DG 20:0_20:2

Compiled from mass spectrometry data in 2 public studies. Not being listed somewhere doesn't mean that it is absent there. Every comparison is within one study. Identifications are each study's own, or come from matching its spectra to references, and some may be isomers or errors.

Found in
- liver (Mus musculus): 1 study
- liver tumor (Mus musculus): 1 study

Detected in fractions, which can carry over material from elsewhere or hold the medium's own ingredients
- SH-SY5Y cells, endolysosomes (Homo sapiens): 1 study